Title: Pseudomonas aeruginosa rsmH, Ribosomal RNA small subunit methyltransferase H

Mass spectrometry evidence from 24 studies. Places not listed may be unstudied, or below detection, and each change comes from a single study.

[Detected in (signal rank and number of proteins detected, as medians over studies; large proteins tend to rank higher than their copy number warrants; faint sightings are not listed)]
  cultured cells (Pseudomonas aeruginosa with Pseudomonas phage WCHPA-P1): no. 660 of 3400 (1 study)
  cultured cells: no. 830 of 2600 (20 studies, middle half 610 to 970)
  cultured cells (Pseudomonas aeruginosa with Pseudomonas phage phiKZ): no. 900 of 3000 (2 studies, 740 to 1000)
  intracellular in epithelial cells (Pseudomonas aeruginosa with Homo sapiens): no. 1900 of 4200 (1 study)

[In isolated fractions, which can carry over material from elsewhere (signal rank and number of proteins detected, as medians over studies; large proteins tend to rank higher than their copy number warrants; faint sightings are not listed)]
  cultured cells, extracellular vesicles: no. 230 of 1800 (1 study)
  cultured cells, membranes: no. 1000 of 3600 (1 study)